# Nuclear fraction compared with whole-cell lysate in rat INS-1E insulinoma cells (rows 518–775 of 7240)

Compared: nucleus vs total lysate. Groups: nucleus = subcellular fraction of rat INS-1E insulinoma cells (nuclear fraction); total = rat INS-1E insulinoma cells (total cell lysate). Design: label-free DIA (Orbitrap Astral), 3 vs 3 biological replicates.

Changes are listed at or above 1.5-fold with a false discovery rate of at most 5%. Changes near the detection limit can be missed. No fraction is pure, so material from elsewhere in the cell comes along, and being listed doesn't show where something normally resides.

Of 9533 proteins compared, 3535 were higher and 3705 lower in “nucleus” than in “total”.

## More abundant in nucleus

| Gene | Accession | Protein | Fold | Consistent replicates |
| --- | --- | --- | --- | --- |
| Kiaa1671 | A0A0G2JZ88 | KIAA1671 homolog | 12-fold | 3/3 |
| S100pbp | D3ZSX9 | S100P-binding protein | 12-fold | 3/3 |
| Zfp169 | D3Z9A8 | Zinc finger protein 169 | 12-fold | 3/3 |
| Srrm3 | D3ZQH1 | Serine/arginine repetitive matrix 3 | 12-fold | 3/3 |
| Hnrnph2 | Q6AY09 | Heterogeneous nuclear ribonucleoprotein H2 | 12-fold | 3/3 |
| Rbm15b | D3ZHD6 | Putative RNA-binding protein 15B | 12-fold | 3/3 |
| Synm | G3V9G5 | Synemin | 12-fold | 3/3 |
| Cir1 | Q5U2T8 | Corepressor interacting with RBPJ 1 | 12-fold | 3/3 |
| Ddx54 | A0A8I5ZQB0 | RNA helicase | 12-fold | 3/3 |
| Gmcl1 | A6IAZ0 | Germ cell-less 1, spermatogenesis associated | 12-fold | 3/3 |
| Phf1 | A0ABK0KW73 | PHD finger protein 1 | 12-fold | 3/3 |
| Phf3 | D3ZKI5 | PHD finger protein 3 | 12-fold | 3/3 |
| Ddx5 | Q6AYI1 | Probable ATP-dependent RNA helicase DDX5 | 12-fold | 3/3 |
| Nup35 | Q68FY1 | Nucleoporin NUP35 | 12-fold | 3/3 |
| Ncbp3 | D3ZXL5 | Nuclear cap-binding protein subunit 3 | 12-fold | 3/3 |
| Lcor | A0A8I5Y016 | Ligand dependent nuclear receptor corepressor | 12-fold | 3/3 |
| Srsf5 | Q09167 | Serine/arginine-rich splicing factor 5 | 12-fold | 3/3 |
| Clk3 | A0A8L2QUB6 | dual-specificity kinase | 12-fold | 3/3 |
| Zfp386 | A0A0G2JYM8 | Zinc finger protein 386 (Kruppel-like) | 12-fold | 3/3 |
| LOC134480797 | F1M4G2 | Zinc finger protein 717-like | 12-fold | 3/3 |
| Nup50 | O08587 | Nuclear pore complex protein Nup50 | 12-fold | 3/3 |
| Safb2 | A0A8I6AJV7 | Scaffold attachment factor B2 | 12-fold | 3/3 |
| Zc3h4 | A0A8I6G746 | Zinc finger CCCH-type containing 4 | 12-fold | 3/3 |
| Nxt2 | A0A8I5ZTZ1 | Nuclear transport factor 2-like export factor 2 | 12-fold | 3/3 |
| Pogz | A0ABK0LDR4 | Pogo transposable element with ZNF domain | 12-fold | 3/3 |
| Ddx27 | B1H269 | Probable ATP-dependent RNA helicase DDX27 | 12-fold | 3/3 |
| Cpsf1 | A0A0G2JYV2 | Cleavage and polyadenylation specific factor 1 | 12-fold | 3/3 |
| Acd | Q4FZR5 | Adrenocortical dysplasia protein homolog | 12-fold | 3/3 |
| Baz2a | A0A8I5ZP85 | Bromodomain adjacent to zinc finger domain protein 2B | 12-fold | 3/3 |
| Cpsf4 | A0A8I6A4A5 | Cleavage and polyadenylation specificity factor subunit 4 | 12-fold | 3/3 |
| Ddx50 | D3ZG48 | RNA helicase | 12-fold | 3/3 |
| Tpr | A0A8I6ALQ6 | Nucleoprotein TPR | 12-fold | 3/3 |
| Akap8 | Q63014 | A-kinase anchor protein 8 | 12-fold | 3/3 |
| Suz12 | A0A8I6AIG5 | SUZ12 polycomb repressive complex 2 subunit | 12-fold | 3/3 |
| Zscan30 | A0A8I6AI83 | Zinc finger and SCAN domain containing 30 | 12-fold | 3/3 |
| Zfp496 | F1LVS9 | Zinc finger protein 496 | 12-fold | 3/3 |
| Zc3hc1 | B2RYM6 | Zc3hc1 protein | 12-fold | 3/3 |
| Nup155 | A0A0G2K7T6 | Nucleoporin 155 | 12-fold | 3/3 |
| Mphosph10 | G3V968 | U3 small nucleolar ribonucleoprotein protein MPP10 | 12-fold | 3/3 |
| Zfp638 | A0ABK0LYF2 | Zinc finger protein 638 | 12-fold | 3/3 |
| Zfp39 | D4A5T4 | Zinc finger protein 39 | 12-fold | 3/3 |
| Pwwp2a | A0A8I5ZT71 | PWWP domain containing 2A | 12-fold | 3/3 |
| Fip1l1 | A0A0G2K376 | Pre-mRNA 3'-end-processing factor FIP1 | 12-fold | 3/3 |
| Actn1 | Q6T487 | Actinin, alpha 1 | 12-fold | 3/3 |
| Imp4 | Q5PQR5 | U3 small nucleolar ribonucleoprotein protein IMP4 | 12-fold | 3/3 |
| Rrp7a | D4AE65 | Ribosomal RNA-processing protein 7 homolog A | 12-fold | 3/3 |
| N4bp2l2 | Q66H65 | NEDD4-binding protein 2-like 2 | 12-fold | 3/3 |
| Hoxb13 | D3ZWL5 | Homeo box B13 | 12-fold | 3/3 |
| Ly6h | F1LNW6 | DNA topoisomerase I mitochondrial | 12-fold | 3/3 |
| Hnrnpm | Q62826 | Heterogeneous nuclear ribonucleoprotein M | 11-fold | 3/3 |
| Topors | D3ZZE0 | RING-type E3 ubiquitin transferase | 11-fold | 3/3 |
| Rrp1 | Q5M9F3 | Ribosomal RNA processing 1 | 11-fold | 3/3 |
| Plekha6 | A0A8I6AKY1 | Pleckstrin homology domain containing A6 | 11-fold | 3/3 |
| Lzts2 | Q3LUD4 | Leucine zipper putative tumor suppressor 2 | 11-fold | 3/3 |
| Myo19 | D3Z8I9 | Unconventional myosin-XIX | 11-fold | 3/3 |
| Kif18a | A0A0G2JW74 | Kinesin-like protein | 11-fold | 3/3 |
| Hnrnpul2 | D4ABT8 | Heterogeneous nuclear ribonucleoprotein U-like 2 | 11-fold | 3/3 |
| Rmp24 | Q4V7D8 | UPF0711 protein C18orf21 homolog | 11-fold | 3/3 |
| Cenpc | E9PSW8 | Centromere protein C | 11-fold | 3/3 |
| Pkp4 | F1M2K6 | Plakophilin 4 | 11-fold | 3/3 |
| Ddx56 | A0A0G2K0E0 | Probable ATP-dependent RNA helicase DDX56 | 11-fold | 3/3 |
| Sorbs2 | A0ABK0LBD9 | Sorbin and SH3 domain containing 2 | 11-fold | 3/3 |
| Prdm2 | F1LQ66 | PR domain zinc finger protein 2 | 11-fold | 3/3 |
| Spop | A6HIA2 | Speckle type BTB/POZ protein | 11-fold | 3/3 |
| Rrp36 | D3ZDJ5 | rRNA biogenesis protein RRP36 | 11-fold | 3/3 |
| Myo5b | A0A8I5ZST3 | Unconventional myosin-Vb | 11-fold | 3/3 |
| Fyttd1 | Q7TQ84 | UAP56-interacting factor | 11-fold | 3/3 |
| Add3 | Q62847 | Gamma-adducin | 11-fold | 3/3 |
| Scrt2 | A0ABK0LNM4 | Scratch family transcriptional repressor 2 | 11-fold | 3/3 |
| Akap8l | Q5U306 | A-kinase anchoring protein 8 like | 11-fold | 3/3 |
| Uqcrh | Q5M9I5 | Cytochrome b-c1 complex subunit 6, mitochondrial | 11-fold | 3/3 |
| LOC134478825 | A0ABK0LRD5 | Zinc finger protein 780B | 11-fold | 3/3 |
| Tex10 | D4A401 | Testis expressed 10 | 11-fold | 3/3 |
| Agpat5 | A0ABK0M2Y8 | 1-acylglycerol-3-phosphate O-acyltransferase 5 | 11-fold | 3/3 |
| Tjp2 | A0A8I6GLX8 | Tight junction protein 2 | 11-fold | 3/3 |
| Nup54 | P70582 | Nuclear pore complex protein Nup54 | 11-fold | 3/3 |
| Sart1 | Q5XIW8 | U4/U6.U5 tri-snRNP-associated protein 1 | 11-fold | 3/3 |
| Pes1 | Q3B8N8 | Pescadillo homolog | 11-fold | 3/3 |
| Matr3 | A0A0G2JSR7 | Matrin-3 | 11-fold | 3/3 |
| Pde8a | Q76KC6 | Phosphodiesterase | 11-fold | 3/3 |
| Spopl | A0A0G2KB38 | Speckle type BTB/POZ protein like | 11-fold | 3/3 |
| Lzts3 | A0ABK0LVQ7 | Leucine zipper tumor suppressor family member 3 | 11-fold | 3/3 |
| Ctdspl2 | Q5XIK8 | CTD small phosphatase-like protein 2 | 11-fold | 3/3 |
| Ablim2 | A0ABK0LSX6 | Actin binding LIM protein family, member 2 | 11-fold | 3/3 |
| Stk40 | Q7TNL4 | Serine/threonine-protein kinase 40 | 11-fold | 3/3 |
| Phf19 | F1M1Y4 | PHD finger protein 19 | 11-fold | 3/3 |

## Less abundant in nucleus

| Gene name | Accession | Description | Fold | Consistent replicates |
| --- | --- | --- | --- | --- |
| Lxn | Q64361 | Latexin | 26-fold | 3/3 |
| Hmgb3 | A0A0G2JVF5 | High mobility group box 3 like 1 | 26-fold | 3/3 |
| Gmppa | Q5XIC1 | Mannose-1-phosphate guanylyltransferase regulatory subunit alpha | 26-fold | 3/3 |
| LOC120101528 | A0A8I6GI39 | Spermidine synthase | 26-fold | 3/3 |
| Ube3d | A0ABK0L7R4 | Stathmin | 26-fold | 3/3 |
| Csrp1 | P47875 | Cysteine and glycine-rich protein 1 | 26-fold | 3/3 |
| Ogfr | A0A8I6AME6 | Opioid growth factor receptor | 26-fold | 3/3 |
| Fasn | P12785 | Fatty acid synthase | 26-fold | 3/3 |
| Otud6b | A0A1W2Q6D9 | ubiquitinyl hydrolase 1 | 26-fold | 3/3 |
| Nudt5 | Q6AY63 | ADP-sugar pyrophosphatase | 26-fold | 3/3 |
| Clic1 | Q6MG61 | Chloride intracellular channel protein 1 | 26-fold | 3/3 |
| Ppat | A0A8I6A2E8 | Amidophosphoribosyltransferase | 26-fold | 3/3 |
| Gclm | P48508 | Glutamate--cysteine ligase regulatory subunit | 25-fold | 3/3 |
| Mvd | Q62967 | Diphosphomevalonate decarboxylase | 25-fold | 3/3 |
| Mat1a | F1LZ34 | S-adenosylmethionine synthase | 25-fold | 3/3 |
| Ppm1e | Q80Z30 | Protein phosphatase 1E | 25-fold | 3/3 |
| Psmg1 | A0ABK0LCE3 | Proteasome assembly chaperone 1 | 25-fold | 3/3 |
| Ubfd1 | G3V8E4 | Ubiquitin family domain containing 1 | 25-fold | 3/3 |
| Sod1 | P07632 | Superoxide dismutase [Cu-Zn] | 25-fold | 3/3 |
| Pdap1 | Q62785 | 28 kDa heat- and acid-stable phosphoprotein | 24-fold | 3/3 |
| Gstt1 | Q01579 | Glutathione S-transferase theta-1 | 24-fold | 3/3 |
| Galk2 | Q5XIG6 | N-acetylgalactosamine kinase | 24-fold | 3/3 |
| Psmd9 | Q9WTV5 | 26S proteasome non-ATPase regulatory subunit 9 | 24-fold | 3/3 |
| Gfus | G3V762 | GDP-L-fucose synthase | 24-fold | 3/3 |
| Nasp | Q66HD3 | Nuclear autoantigenic sperm protein | 24-fold | 3/3 |
| Nars1 | F1LPV0 | Asparagine--tRNA ligase, cytoplasmic | 24-fold | 3/3 |
| Dhfr | Q920D2 | Dihydrofolate reductase | 24-fold | 3/3 |
| Crk | Q63768 | Adapter molecule crk | 24-fold | 3/3 |
| Ppcs | D4A6X7 | Phosphopantothenate--cysteine ligase | 24-fold | 2/2 |
| Phyhipl | Q6AYN4 | Phytanoyl-CoA hydroxylase-interacting protein-like | 24-fold | 3/3 |
| Gfpt1 | A0A0G2KB56 | Glutamine--fructose-6-phosphate aminotransferase [isomerizing] 1 | 24-fold | 3/3 |
| Ppp1r14b | A0ABK0LP75 | Protein phosphatase 1 regulatory subunit 14 | 24-fold | 2/2 |
| Serpinb6a | A0ABK0LM84 | Serpin B6 | 24-fold | 3/3 |
| Map2k3 | A0ABK0LMA9 | mitogen-activated protein kinase kinase | 24-fold | 2/2 |
| Ca2 | P27139 | Carbonic anhydrase 2 | 24-fold | 3/3 |
| Ppp5c | P53042 | Serine/threonine-protein phosphatase 5 | 24-fold | 3/3 |
| Aco1 | A0A8I5ZLC2 | Aconitase 1 | 24-fold | 3/3 |
| Psmg3 | D3ZIU2 | Proteasome assembly chaperone 3 | 24-fold | 3/3 |
| Nit2 | Q497B0 | Omega-amidase NIT2 | 23-fold | 3/3 |
| Cnrip1 | Q5M7A7 | CB1 cannabinoid receptor-interacting protein 1 | 23-fold | 3/3 |
| Eif4h | Q5XI72 | Eukaryotic translation initiation factor 4H | 23-fold | 3/3 |
| Aars1 | P50475 | Alanine--tRNA ligase, cytoplasmic | 23-fold | 3/3 |
| Fnta | Q5RKJ4 | Protein farnesyltransferase/geranylgeranyltransferase type-1 subunit alpha | 23-fold | 3/3 |
| Gnpnat1 | A6KDZ8 | Glucosamine 6-phosphate N-acetyltransferase | 23-fold | 3/3 |
| Adss2 | D4AEP0 | Adenylosuccinate synthetase isozyme 2 | 23-fold | 3/3 |
| Mapt | F1LST4 | Microtubule-associated protein | 23-fold | 3/3 |
| Txnl1 | A0A0G2K737 | Thioredoxin-like 1 | 22-fold | 3/3 |
| Grhpr | A0A8J8XIM5 | Glyoxylate reductase/hydroxypyruvate reductase | 22-fold | 3/3 |
| Pebp1 | P31044 | Phosphatidylethanolamine-binding protein 1 | 22-fold | 3/3 |
| Pgghg | D3ZY02 | Protein-glucosylgalactosylhydroxylysine glucosidase | 22-fold | 3/3 |
| Psmg4 | A0ABK0LFQ4 | Proteasome assembly chaperone 4 | 22-fold | 3/3 |
| Glo1 | Q6P7Q4 | Lactoylglutathione lyase | 22-fold | 3/3 |
| Tkfc | Q4KLZ6 | Triokinase/FMN cyclase | 22-fold | 3/3 |
| Nmral1 | A0A0G2K5K3 | NmrA-like family domain-containing protein 1 | 22-fold | 2/2 |
| Gsn | Q68FP1 | Gelsolin | 22-fold | 3/3 |
| Ppm1g | F1LNI5 | Protein phosphatase 1G | 22-fold | 3/3 |
| Adi1 | Q562C9 | Acireductone dioxygenase | 22-fold | 2/2 |
| Ctps1 | A0A8I5ZZ52 | CTP synthase | 22-fold | 3/3 |
| Sh3bgrl3 | F7FNU3 | SH3 domain-binding glutamic acid-rich-like protein 3 | 22-fold | 3/3 |
| Carhsp1 | Q9WU49 | Calcium-regulated heat stable protein 1 | 22-fold | 3/3 |
| Pdcd5 | M0RAY1 | Programmed cell death protein 5 | 22-fold | 3/3 |
| Npepps | F1M9V7 | Aminopeptidase | 21-fold | 3/3 |
| Pmm2 | A0A8I6ADT0 | Phosphomannomutase | 21-fold | 3/3 |
| Nt5c3b | Q6AYP7 | 7-methylguanosine phosphate-specific 5'-nucleotidase | 21-fold | 3/3 |
| Hmgb2 | P52925 | High mobility group protein B2 | 21-fold | 3/3 |
| Tbcel | A0A8I5ZV57 | Tubulin-specific chaperone cofactor E-like protein | 21-fold | 3/3 |
| Calb1 | P07171 | Calbindin | 21-fold | 2/2 |
| Stard10 | A0A0G2KB11 | START domain-containing protein 10 | 21-fold | 3/3 |
| Denr | D3ZU54 | Density-regulated protein | 21-fold | 3/3 |
| Ppm1b | A6H9I0 | Protein phosphatase 1B | 21-fold | 3/3 |
| Anp32a | Q5PPH9 | Acidic leucine-rich nuclear phosphoprotein 32 family member | 21-fold | 3/3 |
| Pten | O54857 | Phosphatidylinositol 3,4,5-trisphosphate 3-phosphatase and dual-specificity protein phosphatase PTEN | 21-fold | 3/3 |
| Mvk | P17256 | Mevalonate kinase | 21-fold | 3/3 |
| Mob2 | A0ABK0LBN8 | MOB kinase activator 2 | 20-fold | 3/3 |
| Dusp3 | A0ABK0LDS2 | Dual specificity protein phosphatase | 20-fold | 3/3 |
| Nudc | Q63525 | Nuclear migration protein nudC | 20-fold | 3/3 |
| Ddc | P14173 | Aromatic-L-amino-acid decarboxylase | 20-fold | 3/3 |
| Gspt1 | Q6AYD5 | G1 to S phase transition 1 | 20-fold | 3/3 |
| Cpne1 | D4A1R8 | Copine-1 | 20-fold | 3/3 |
| Cand1 | P97536 | Cullin-associated NEDD8-dissociated protein 1 | 20-fold | 3/3 |
| Gapdh-ps1 | A0A8I6AAX6 | Glyceraldehyde-3-phosphate dehydrogenase, pseudogene 1 | 20-fold | 3/3 |
| Mcts1 | Q4G009 | Malignant T-cell-amplified sequence 1 | 20-fold | 3/3 |
| Pacsin1 | Q9Z0W5 | Protein kinase C and casein kinase substrate in neurons protein 1 | 20-fold | 3/3 |
| G6pdx | P05370 | Glucose-6-phosphate 1-dehydrogenase | 20-fold | 3/3 |
| Uck1 | F7EXY3 | Uridine-cytidine kinase | 20-fold | 3/3 |
| Glul | P09606 | Glutamine synthetase | 20-fold | 3/3 |

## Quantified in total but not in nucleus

| Gene | Accession | Description | Replicates detected |
| --- | --- | --- | --- |
| Cdc25b | P48966 | M-phase inducer phosphatase 2 | 3/3 |
| Scly | Q68FT9 | Selenocysteine lyase | 3/3 |
| Ppp1r14c | Q8R4R9 | Protein phosphatase 1 regulatory subunit 14C | 3/3 |
| Dalrd3 | Q641Y9 | DALR anticodon-binding domain-containing protein 3 | 3/3 |
| Adat3 | Q561R2 | Probable inactive tRNA-specific adenosine deaminase-like protein 3 | 3/3 |
| Elac1 | D3ZB91 | Zinc phosphodiesterase ELAC protein 1 | 3/3 |
| Tyw5 | D3ZY75 | tRNA-yW synthesizing protein 5 | 3/3 |
| Bid | Q9JLT6 | BH3-interacting domain death agonist | 3/3 |
| Pde1b | Q01066 | Dual specificity calcium/calmodulin-dependent 3',5'-cyclic nucleotide phosphodiesterase 1B | 3/3 |
| Pde11a | Q8VID6 | Dual 3',5'-cyclic-AMP and -GMP phosphodiesterase 11A | 3/3 |
| Kctd14 | F1M0C4 | Potassium channel tetramerization domain containing 14 | 3/3 |
| Ice2 | D3ZIQ8 | Interactor of little elongation complex ELL subunit 2 | 3/3 |
| Adss1 | M0R629 | Adenylosuccinate synthetase isozyme 1 | 3/3 |
| Osbp2 | D3ZHG4 | Oxysterol-binding protein | 3/3 |
| Cmc1 | D3ZTN2 | COX assembly mitochondrial protein | 3/3 |
| Nudt15 | A0ABK0M3I2 | Nudix hydrolase 15 | 3/3 |
| Ankrd49 | B1WC29 | Ankrd49 protein | 3/3 |
| Ccnd3 | Q5U321 | G1/S-specific cyclin-D3 | 3/3 |
| Prkn | Q9JK66 | E3 ubiquitin-protein ligase parkin | 3/3 |
| Pfn3 | M0RCP6 | Profilin-3 | 3/3 |
| Tmem276 | P0DW88 | Transmembrane protein 276 | 3/3 |
| Fam117b | F1M8D5 | Family with sequence similarity 117, member B | 3/3 |
| Arhgef10 | M0R3X3 | Rho guanine nucleotide exchange factor 10 | 3/3 |
| Phkg2 | P31325 | Phosphorylase b kinase gamma catalytic chain, liver/testis isoform | 3/3 |
| Dtwd1 | Q6AYF5 | tRNA-uridine aminocarboxypropyltransferase 1 | 3/3 |
| Rccd1 | A0ABK0LYV3 | RCC1 domain containing 1 | 3/3 |
| Cygb | Q921A4 | Cytoglobin | 3/3 |
| Cfap298 | A0A8L2QG38 | Cilia and flagella associated protein 298 | 3/3 |
| Atg10 | A0A8I5Y513 | Ubiquitin-like-conjugating enzyme ATG10 | 3/3 |
| Aida | A0A8I6GL24 | Axin interactor, dorsalization associated | 3/3 |
| Pik3cb | G3V839 | Phosphatidylinositol 4,5-bisphosphate 3-kinase catalytic subunit beta isoform | 3/3 |
| Asb9 | F1M6U5 | Ankyrin repeat and SOCS box-containing 9 | 3/3 |
| Espn | Q63618 | Espin | 3/3 |
| Cish | O70512 | Cytokine-inducible SH2-containing protein | 3/3 |
| Chn2 | G3V773 | Beta-chimaerin | 3/3 |
| Rpusd1 | A6HD41 | RNA pseudouridine synthase domain containing 1 | 3/3 |
| Cyb561a3 | Q5U2W7 | Lysosomal membrane ascorbate-dependent ferrireductase CYB561A3 | 3/3 |
| Nek6 | P59895 | Serine/threonine-protein kinase Nek6 | 3/3 |
| Fbxl12 | F7FJ48 | F-box/LRR-repeat protein 12 | 3/3 |
| Cebpzos | D3ZL39 | CEBPZ opposite strand | 3/3 |
| Gas2 | G3V857 | Growth arrest-specific protein 2 | 3/3 |
| Mblac1 | Q6AYD1 | Metallo-beta-lactamase domain-containing protein 1 | 3/3 |
| Txnrd3 | A0A0G2K0G3 | thioredoxin-disulfide reductase (NADPH) | 3/3 |
| Szrd1 | Q5XIA2 | SUZ RNA-binding domain-containing | 3/3 |
| Akr1c3l1 | A0A8I5ZMV2 | Aldo-keto reductase family 1 member C3-like 1 | 3/3 |
| Fbxw9 | F1MAM1 | F-box/WD repeat-containing protein 9 | 3/3 |
| Ube2q2 | D4A1G2 | Ubiquitin conjugating enzyme E2 Q2 | 3/3 |
| Akirin2 | Q25C79 | Akirin-2 | 3/3 |
| Rnf146 | Q5XIK5 | E3 ubiquitin-protein ligase RNF146 | 3/3 |
| Fam53c | A0A8I6A450 | Family with sequence similarity 53, member C | 3/3 |
| Cryl1 | Q811X6 | Lambda-crystallin homolog | 3/3 |
| Katnbl1 | B1WBZ9 | Katanin regulatory subunit B1 like 1 | 3/3 |
| Sult1d1 | G3V9R3 | Sulfotransferase 1 family member D1 | 3/3 |
| R3hcc1l | A0A0G2JZM0 | R3H domain and coiled-coil containing 1-like | 3/3 |
| Kyat3 | A0A8I5ZUT0 | Kynurenine--oxoglutarate transaminase 3 | 3/3 |
| Ubxn2a | D3ZID8 | UBX domain-containing protein 2A | 3/3 |
| Tsc22d1 | P62501 | TSC22 domain family protein 1 | 3/3 |
| Shq1 | F7FHW6 | Protein SHQ1 homolog | 3/3 |
| Rcan1 | Q6IN33 | Calcipressin-1 | 3/3 |
| Fhod1 | A0A0G2JZ38 | Formin homology 2 domain containing 1 | 3/3 |
| Fbxl21 | A0A8I6GJZ3 | F-box and leucine-rich repeat protein 21 | 3/3 |
| Rasal1 | D3ZHY9 | RAS protein activator like 1 | 3/3 |
| Mettl4 | A0A8I6AHA3 | Methyltransferase 4, N6-adenosine | 3/3 |
| Cdkn2c | Q8R5G4 | Cyclin-dependent kinase 4 inhibitor C | 3/3 |
| Ankrd16 | Q499M5 | Ankyrin repeat domain-containing protein 16 | 3/3 |
| Phactr2 | A0A8I5ZMK8 | Phosphatase and actin regulator | 3/3 |
| Swsap1 | A0ABK0M4I8 | SWIM-type zinc finger 7 associated protein 1 | 3/3 |
| Hpcal4 | P35332 | Hippocalcin-like protein 4 | 3/3 |
| Adap2 | Q9JK15 | Arf-GAP with dual PH domain-containing protein 2 | 3/3 |
| Pgk2 | Q5XIV1 | Phosphoglycerate kinase | 3/3 |
| Vcpkmt | A0A8I5ZQ50 | Valosin containing protein lysine methyltransferase | 3/3 |
| Idnk | Q32PY9 | Probable gluconokinase | 3/3 |
| Jmjd7 | D3ZZV5 | Bifunctional peptidase and (3S)-lysyl hydroxylase JMJD7 | 3/3 |
| Stk17b | Q91XS8 | Serine/threonine-protein kinase 17B | 3/3 |
| Srxn1 | A0A8I5ZLX4 | Sulfiredoxin-1 | 3/3 |
| Trdmt1 | Q4G073 | tRNA (cytosine(38)-C(5))-methyltransferase | 3/3 |
| Sh3pxd2b | M0RCP2 | SH3 and PX domains 2B | 3/3 |
| Gsdmd | A0A8I6B2B6 | Gasdermin D | 3/3 |
| Mtss2 | D4A3S6 | MTSS I-BAR domain containing 2 | 3/3 |
| Rex1bd | A0A8I6AFU0 | Required for excision 1-B domain containing | 3/3 |
| Lancl3 | D3ZG98 | LanC-like protein 3 | 3/3 |
| Sharpin | Q9EQL9 | Sharpin | 3/3 |
| Cradd | A0ABK0LEC5 | CASP2 and RIPK1 domain containing adaptor with death domain | 3/3 |
| Plin3 | A0A8I6A147 | Perilipin | 3/3 |
| Mocos | A0A1W2Q693 | Molybdenum cofactor sulfurase | 3/3 |
| Pik3r3 | G3V605 | Phosphoinositide-3-kinase regulatory subunit 3 | 3/3 |